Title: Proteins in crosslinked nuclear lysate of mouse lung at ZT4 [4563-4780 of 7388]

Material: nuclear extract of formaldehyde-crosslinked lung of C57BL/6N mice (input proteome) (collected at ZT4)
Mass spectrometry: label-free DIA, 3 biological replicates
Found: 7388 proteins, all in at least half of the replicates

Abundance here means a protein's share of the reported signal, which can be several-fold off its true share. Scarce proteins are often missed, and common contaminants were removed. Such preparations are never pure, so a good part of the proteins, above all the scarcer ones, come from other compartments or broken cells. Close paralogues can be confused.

rank	gene	description	abundance (ppm)	seen in	annotated in
4563	Ngdn	Neuroguidin	13	3/3	nucleus and nucleolus
4564	Yars2	Tyrosine--tRNA ligase, mitochondrial	13	3/3	mitochondrion
4565	Ipo4	Importin-4	13	3/3	cytoplasm and nucleus
4566	Dock10	Dedicator of cytokinesis protein 10	13	3/3	nucleus and cytoplasm
4567	Smarcd1	SWI/SNF-related matrix-associated actin-dependent regulator of chromatin subfamily D member 1	13	3/3	nucleus
4568	Oxa1l	Mitochondrial inner membrane protein OXA1L	13	3/3	mitochondrion
4569	Col4a6	Collagen, type IV, alpha 6	13	3/3	
4570	Bacc1	BPTF-associated chromatin complex component 1	13	3/3	nucleus
4571	Ppp2r1b	Serine/threonine-protein phosphatase 2A 65 kDa regulatory subunit A beta isoform	13	3/3	
4572	Pja1	E3 ubiquitin-protein ligase Praja-1	13	3/3	
4573	Gcc2	GRIP and coiled-coil domain-containing protein 2	13	3/3	cytoplasm and Golgi
4574	Osbpl3	Oxysterol-binding protein-related protein 3	13	3/3	endoplasmic reticulum and cytoplasm
4575	Ccdc85a	Coiled-coil domain-containing protein 85A	13	3/3	cell junction and adherens junction
4576	Rbp4	Retinol-binding protein 4	13	3/3	secreted
4577	Igfbp5	Insulin-like growth factor-binding protein 5	13	3/3	secreted and cytoplasm
4578	Kif3b	Kinesin-like protein KIF3B	13	3/3	cytoplasm and cytoskeleton
4579	Ddx18	ATP-dependent RNA helicase DDX18	13	3/3	nucleus and nucleolus
4580	Calm4	Calmodulin-4	13	2/3	
4581	Gbp3	Guanylate-binding protein 3	13	3/3	cytoplasm and perinuclear region
4582	Cpsf2	Cleavage and polyadenylation specificity factor subunit 2	13	3/3	nucleus
4583	Parvg	Gamma-parvin	13	3/3	cell junction and focal adhesion
4584	Pelo	Protein pelota homolog	13	3/3	cytoplasm
4585	Lmf1	Lipase maturation factor 1	13	3/3	endoplasmic reticulum
4586	Bst2	Bone marrow stromal antigen 2	13	3/3	Golgi and cell membrane
4587	Myo9a	Unconventional myosin-IXa	13	3/3	membrane and cytoplasm
4588	Loxl3	Lysyl oxidase homolog 3	13	3/3	secreted and extracellular space
4589	Alox15	Polyunsaturated fatty acid lipoxygenase ALOX15	13	3/3	cytoplasm and cytosol
4590	Grb14	Growth factor receptor-bound protein 14	13	3/3	cytoplasm and endosome membrane
4591	Fam3c	Protein FAM3C	13	3/3	secreted and cytoplasmic vesicle
4592	Terf2ip	Telomeric repeat-binding factor 2-interacting protein 1	13	3/3	nucleus and cytoplasm
4593	Larp4	La-related protein 4	13	3/3	cytoplasm and stress granule
4594	Mybph	Myosin-binding protein H	13	3/3	
4595	Pip5k1c	Phosphatidylinositol 4-phosphate 5-kinase type-1 gamma	13	3/3	cell membrane and endomembrane system
4596	Afap1	Actin filament-associated protein 1	13	3/3	cytoplasm and cytoskeleton
4597	Ptbp2	Polypyrimidine tract-binding protein 2	13	3/3	nucleus
4598	Lrg1	Leucine-rich HEV glycoprotein	13	3/3	
4599	Crispld2	Cysteine-rich secretory protein LCCL domain-containing 2	13	3/3	secreted
4600	Parp14	Protein mono-ADP-ribosyltransferase PARP14	13	3/3	nucleus and cytoplasm
4601	Rnmt	mRNA cap guanine-N(7) methyltransferase	12	3/3	nucleus
4602	Ss18	Protein SSXT	12	3/3	nucleus
4603	Mtmr3	Phosphatidylinositol-3,5-bisphosphate 3-phosphatase MTMR3	12	3/3	cytoplasm and cytosol
4604	Dennd2b	DENN domain-containing protein 2B	12	3/3	cytoplasm and cell cortex
4605	Rc3h1	Roquin-1	12	3/3	cytoplasm and p-body
4606	Ap3s1	AP-3 complex subunit sigma-1	12	3/3	Golgi and cytoplasmic vesicle membrane
4607	Ces1c	Carboxylesterase 1C	12	3/3	endoplasmic reticulum
4608	Prpf39	Pre-mRNA-processing factor 39	12	3/3	nucleus
4609	Slc30a6	Zinc transporter 6	12	3/3	Golgi
4610	Rab11fip2	Rab11 family-interacting protein 2	12	3/3	cell membrane and recycling endosome membrane
4611	Iigp1	Interferon-inducible GTPase 1	12	3/3	cytoplasm and nucleus
4612	Ercc4	DNA repair endonuclease XPF	12	3/3	nucleus and chromosome
4613	Rida	2-iminobutanoate/2-iminopropanoate deaminase	12	3/3	cytoplasm and nucleus
4614	Fads2	Acyl-CoA 6-desaturase	12	3/3	endoplasmic reticulum
4615	Tmem231	Transmembrane protein 231	12	3/3	cell projection and cilium membrane
4616	C9	Complement component C9	12	3/3	secreted and target cell membrane
4617	Rabl6	Rab-like protein 6	12	3/3	nucleus and cytoplasm
4618	Ctnna2	Catenin alpha-2	12	3/3	cell membrane and cytoplasm
4619	Grap	GRB2-related adapter protein	12	3/3	membrane and synapse
4620	Gtf3c4	General transcription factor 3C polypeptide 4	12	3/3	nucleus
4621	Polr1d	DNA-directed RNA polymerases I and III subunit RPAC2	12	3/3	nucleus and nucleolus
4622	Rhoj	Rho-related GTP-binding protein RhoJ	12	3/3	cell membrane
4623	Vwa1	von Willebrand factor A domain-containing protein 1	12	3/3	secreted and extracellular space
4624	Cdk9	Cyclin-dependent kinase 9	12	3/3	nucleus and cytoplasm
4625	Ppp1r14c	Protein phosphatase 1 regulatory subunit 14C	12	3/3	endomembrane system
4626	Xpnpep1	Xaa-Pro aminopeptidase 1	12	3/3	cytoplasm and cytosol
4627	Spryd4	SPRY domain-containing protein 4	12	3/3	
4628	Kif21a	Kinesin-like protein KIF21A	12	3/3	cytoplasm and cytoskeleton
4629	Ptar1	Protein prenyltransferase alpha subunit repeat containing 1	12	3/3	
4630	Ankrd26	Ankyrin repeat domain-containing protein 26	12	3/3	cytoplasm and cytosol
4631	Pam16	Mitochondrial import inner membrane translocase subunit TIM16	12	3/3	mitochondrion
4632	Mrps11	Small ribosomal subunit protein uS11m	12	3/3	mitochondrion
4633	Mrpl45	Large ribosomal subunit protein mL45	12	3/3	mitochondrion
4634	Pwp1	Periodic tryptophan protein 1 homolog	12	3/3	nucleus and nucleolus
4635	Plcl2	Inactive phospholipase C-like protein 2	12	3/3	cytoplasm
4636	Robo4	Roundabout homolog 4	12	3/3	
4637	Oxnad1	Oxidoreductase NAD-binding domain-containing protein 1	12	3/3	
4638	Med23	Mediator of RNA polymerase II transcription subunit 23	12	3/3	nucleus
4639	Trir	Telomerase RNA component interacting RNase	12	3/3	
4640	Rgl2	Ral guanine nucleotide dissociation stimulator-like 2	12	3/3	
4641	Rptor	Regulatory-associated protein of mTOR	12	3/3	cytoplasm and lysosome
4642	Hykk	Hydroxylysine kinase	12	3/3	cytoplasm
4643	Dera	Deoxyribose-phosphate aldolase	12	3/3	cytoplasm and cytoplasmic granule
4644	Lipg	Endothelial lipase	12	3/3	secreted
4645	Bmper	BMP-binding endothelial regulator protein	12	3/3	secreted
4646	Mrpl13	Large ribosomal subunit protein uL13m	12	3/3	mitochondrion
4647	Q149G0	UPF0561 protein C2orf68 homolog	12	3/3	
4648	Arl2	ADP-ribosylation factor-like protein 2	12	3/3	mitochondrion and cytoplasm
4649	Epm2aip1	EPM2A-interacting protein 1	12	3/3	endoplasmic reticulum
4650	Nudt7	Peroxisomal coenzyme A diphosphatase NUDT7	12	3/3	peroxisome
4651	S1pr1	Sphingosine 1-phosphate receptor 1	12	3/3	cell membrane and endosome
4652	Araf	Serine/threonine-protein kinase A-Raf	12	3/3	
4653	Vmp1	Vacuole membrane protein 1	12	3/3	endoplasmic reticulum and cell membrane
4654	Inpp4a	Inositol polyphosphate-4-phosphatase type I A	12	3/3	early endosome membrane and recycling endosome membrane
4655	Scaf1	Splicing factor, arginine/serine-rich 19	12	3/3	nucleus
4656	Gnai1	Guanine nucleotide-binding protein G(i) subunit alpha-1	12	3/3	nucleus and cytoplasm
4657	Pik3c3	Phosphatidylinositol 3-kinase catalytic subunit type 3	12	3/3	midbody and late endosome
4658	Ccdc43	Coiled-coil domain-containing protein 43	12	3/3	
4659	Vamp4	Vesicle-associated membrane protein 4	12	3/3	Golgi
4660	Lars2	Probable leucine--tRNA ligase, mitochondrial	12	3/3	mitochondrion
4661	Arhgef10	Rho guanine nucleotide exchange factor 10	12	3/3	
4662	Gpc3	Glypican-3	12	3/3	cell membrane
4663	Sco2	Protein SCO2 homolog, mitochondrial	12	3/3	mitochondrion
4664	Saa1	Serum amyloid A-1 protein	12	2/3	secreted
4665	Fgd4	FYVE, RhoGEF and PH domain-containing protein 4	12	3/3	cytoplasm and cytoskeleton
4666	Mrpl46	Large ribosomal subunit protein mL46	12	3/3	mitochondrion
4667	Cep131	Centrosomal protein of 131 kDa	12	3/3	cytoplasm and cytoskeleton
4668	Cep135	Centrosomal protein of 135 kDa	12	3/3	cytoplasm and cytoskeleton
4669	Cluh	Clustered mitochondria protein homolog	12	3/3	cytoplasm and cytoplasmic granule
4670	Nop16	Nucleolar protein 16	12	3/3	nucleus and nucleolus
4671	Aox1	Aldehyde oxidase 1	12	3/3	cytoplasm
4672	Mbl1	Mannose-binding protein A	12	3/3	secreted
4673	Zranb2	Zinc finger Ran-binding domain-containing protein 2	12	3/3	nucleus
4674	9930111J21Rik1	Isoform of Q5NCB3, Predicted gene 5431	12	3/3	
4675	Maz	Myc-associated zinc finger protein	12	3/3	nucleus
4676	Mrps16	Small ribosomal subunit protein bS16m	12	3/3	mitochondrion
4677	Xrn1	5'-3' exoribonuclease 1	12	3/3	cytoplasm
4678	Slc34a2	Sodium-dependent phosphate transport protein 2B	12	3/3	apical cell membrane
4679	Ngly1	Peptide-N(4)-(N-acetyl-beta-glucosaminyl)asparagine amidase	12	3/3	cytoplasm
4680	Gtf3c1	General transcription factor 3C polypeptide 1	12	3/3	nucleus
4681	Mrpl37	Large ribosomal subunit protein mL37	12	3/3	mitochondrion
4682	Gnaz	Guanine nucleotide-binding protein G(z) subunit alpha	12	3/3	membrane
4683	Plekhf2	Pleckstrin homology domain-containing family F member 2	12	3/3	early endosome membrane and endoplasmic reticulum
4684	Fbxo22	F-box only protein 22	12	3/3	cytoplasm and myofibril
4685	Thnsl2	Threonine synthase-like 2	12	3/3	
4686	Slc29a1	Equilibrative nucleoside transporter 1	12	3/3	basolateral cell membrane and apical cell membrane
4687	Prex2	Phosphatidylinositol 3,4,5-trisphosphate-dependent Rac exchanger 2 protein	12	3/3	
4688	Rars2	Probable arginine--tRNA ligase, mitochondrial	12	3/3	mitochondrion
4689	Denr	Density-regulated protein	12	3/3	cytoplasm
4690	Abcf3	ATP-binding cassette sub-family F member 3	12	3/3	
4691	Mtmr12	Myotubularin-related protein 12	12	3/3	cytoplasm and sarcoplasmic reticulum
4692	Mtch1	Mitochondrial carrier homolog 1	12	3/3	mitochondrion
4693	Kat7	Histone acetyltransferase KAT7	12	3/3	nucleus and chromosome
4694	Dgat1	Diacylglycerol O-acyltransferase 1	12	3/3	endoplasmic reticulum
4695	Vars2	Valine--tRNA ligase, mitochondrial	12	3/3	mitochondrion
4696	Crtap	Cartilage-associated protein	12	3/3	secreted and extracellular space
4697	Ndst1	Bifunctional heparan sulfate N-deacetylase/N-sulfotransferase 1	12	3/3	Golgi
4698	Cox4i2	Cytochrome c oxidase subunit 4 isoform 2, mitochondrial	12	3/3	mitochondrion
4699	Tbcd	Tubulin-specific chaperone D	12	3/3	cell junction and tight junction
4700	Atf2	Cyclic AMP-dependent transcription factor ATF-2	12	3/3	nucleus and cytoplasm
4701	Xrcc6	X-ray repair cross-complementing protein 6	12	3/3	nucleus and chromosome
4702	Ankrd27	Ankyrin repeat domain-containing protein 27	12	3/3	early endosome and late endosome
4703	Ubr3	E3 ubiquitin-protein ligase UBR3	12	3/3	membrane
4704	Zc3h7b	Zinc finger CCCH type containing 7B	12	3/3	
4705	Arhgef3	Rho guanine nucleotide exchange factor 3	12	3/3	cytoplasm
4706	Uqcc2	Ubiquinol-cytochrome c reductase complex assembly factor 2	12	3/3	mitochondrion
4707	Trim12c	Tripartite motif-containing 12C	12	3/3	
4708	Znf148	Zinc finger protein 148	12	3/3	nucleus
4709	Tbc1d1	TBC1 domain family member 1	12	3/3	nucleus
4710	Sccpdh	Saccharopine dehydrogenase-like oxidoreductase	12	3/3	
4711	Daam2	Disheveled-associated activator of morphogenesis 2	12	3/3	
4712	Mier1	Mesoderm induction early response protein 1	12	3/3	nucleus
4713	RO60	RNA-binding protein Ro60	12	3/3	cytoplasm
4714	Mtcl2	Microtubule cross-linking factor 2	12	3/3	secreted and cytoplasm
4715	Rab12	Ras-related protein Rab-12	12	3/3	recycling endosome membrane and lysosome
4716	F10	Coagulation factor X	12	3/3	secreted
4717	Lyar	Cell growth-regulating nucleolar protein	12	3/3	nucleus and nucleolus
4718	Pcbp3	Poly(rC)-binding protein 3	12	3/3	cytoplasm
4719	Pbx1	Pre-B-cell leukemia transcription factor 1	12	3/3	nucleus
4720	Hmg20b	SWI/SNF-related matrix-associated actin-dependent regulator of chromatin subfamily E member 1-related	12	3/3	nucleus and chromosome
4721	Taf9b	Transcription initiation factor TFIID subunit 9B	12	3/3	nucleus
4722	Dsg2	Desmoglein-2	12	3/3	cell membrane and cell junction
4723	Sh2b1	SH2B adapter protein 1	12	3/3	cytoplasm and membrane
4724	Col5a2	Collagen alpha-2(V) chain	12	3/3	secreted and extracellular space
4725	Gcsam	Germinal center-associated signaling and motility protein	12	3/3	cytoplasm and cell membrane
4726	Ints1	Integrator complex subunit 1	12	3/3	nucleus
4727	Stard5	StAR-related lipid transfer protein 5	12	3/3	
4728	Egflam	Pikachurin	12	3/3	secreted and extracellular space
4729	Ptcd3	Small ribosomal subunit protein mS39	12	3/3	mitochondrion
4730	Sipa1l2	Signal-induced proliferation-associated 1-like protein 2	12	3/3	
4731	Stk39	STE20/SPS1-related proline-alanine-rich protein kinase	12	3/3	cytoplasm and nucleus
4732	Exosc6	Exosome complex component MTR3	12	3/3	cytoplasm and nucleus
4733	Dimt1	Dimethyladenosine transferase	12	3/3	nucleus and nucleoplasm
4734	Atg4b	Cysteine protease ATG4B	12	3/3	cytoplasm and cytosol
4735	Synrg	Synergin gamma	12	3/3	cytoplasm and cytosol
4736	Nudt12	NAD-capped RNA hydrolase NUDT12	12	3/3	cytoplasm and peroxisome
4737	Bet1l	BET1-like protein	12	3/3	Golgi
4738	Vps39	Vam6/Vps39-like protein	12	3/3	cytoplasm and lysosome
4739	Cmah	Cytidine monophosphate-N-acetylneuraminic acid hydroxylase	12	2/3	cytoplasm and endoplasmic reticulum
4740	Ccn1	CCN family member 1	12	3/3	secreted
4741	Mphosph10	U3 small nucleolar ribonucleoprotein protein MPP10	12	3/3	nucleus and nucleolus
4742	Hmgn3	High mobility group nucleosome-binding domain-containing protein 3	12	3/3	nucleus
4743	Edem3	ER degradation-enhancing alpha-mannosidase-like protein 3	12	3/3	endoplasmic reticulum
4744	Capn5	Calpain-5	12	3/3	
4745	Was	Actin nucleation-promoting factor WAS	12	3/3	cytoplasm and cytoskeleton
4746	Prpf38a	Pre-mRNA-splicing factor 38A	12	3/3	nucleus
4747	Arhgef19	Rho guanine nucleotide exchange factor 19	12	3/3	
4748	Xrcc1	DNA repair protein XRCC1	12	3/3	nucleus and chromosome
4749	Nudcd3	NudC domain-containing protein 3	12	3/3	
4750	Bche	Cholinesterase	12	3/3	secreted
4751	Scoc	Short coiled-coil protein	12	3/3	Golgi and cytoplasm
4752	Iws1	Protein IWS1 homolog	12	3/3	nucleus
4753	Erlin1	Erlin-1	12	3/3	endoplasmic reticulum
4754	Mgat1	Alpha-1,3-mannosyl-glycoprotein 2-beta-N-acetylglucosaminyltransferase	11	3/3	Golgi and cytoplasm
4755	Ubl7	Ubiquitin-like protein 7	11	3/3	
4756	Abca1	Phospholipid-transporting ATPase ABCA1	11	3/3	cell membrane and endosome
4757	Usp47	Ubiquitin carboxyl-terminal hydrolase 47	11	3/3	cytoplasm
4758	Ntn1	Netrin-1	11	3/3	secreted and cytoplasm
4759	Tex264	Testis-expressed protein 264 homolog	11	3/3	endoplasmic reticulum and cytoplasmic vesicle
4760	Tax1bp1	Tax1-binding protein 1 homolog	11	3/3	cytoplasm and mitochondrion
4761	Ppp1r10	Serine/threonine-protein phosphatase 1 regulatory subunit 10	11	3/3	nucleus and chromosome
4762	Mical3	[F-actin]-monooxygenase MICAL3	11	3/3	cytoplasm and cell cortex
4763	Papln	Papilin	11	3/3	secreted
4764	Map2	Microtubule-associated protein 2	11	3/3	cytoplasm and cytoskeleton
4765	Cog8	Conserved oligomeric Golgi complex subunit 8	11	3/3	Golgi
4766	Trappc2	Trafficking protein particle complex subunit 2	11	3/3	cytoplasm and perinuclear region
4767	Ddx41	Probable ATP-dependent RNA helicase DDX41	11	3/3	nucleus and cytoplasm
4768	Mrps30	Large ribosomal subunit protein mL65	11	3/3	mitochondrion
4769	Anapc4	Anaphase-promoting complex subunit 4	11	3/3	nucleus
4770	Champ1	Chromosome alignment-maintaining phosphoprotein 1	11	3/3	nucleus and chromosome
4771	Pcyt2	Ethanolamine-phosphate cytidylyltransferase	11	3/3	
4772	Rab5a	Ras-related protein Rab-5A	11	3/3	cell membrane and early endosome membrane
4773	Ppp4r3a	Serine/threonine-protein phosphatase 4 regulatory subunit 3A	11	3/3	cytoplasm and cytoskeleton
4774	Sh3kbp1	SH3 domain-containing kinase-binding protein 1	11	3/3	cytoplasm and cytoskeleton
4775	Btaf1	B-TFIID TATA-box binding protein associated factor 1	11	3/3	
4776	Tmem160	Transmembrane protein 160	11	3/3	mitochondrion
4777	Rictor	Rapamycin-insensitive companion of mTOR	11	3/3	cell membrane and endoplasmic reticulum
4778	Pi4kb	Phosphatidylinositol 4-kinase beta	11	3/3	endomembrane system and mitochondrion
4779	Kng2	Isoform of Q6S9I3, Kininogen 2	11	3/3	
4780	Arl6ip4	ADP-ribosylation factor-like protein 6-interacting protein 4	11	3/3	nucleus and nucleolus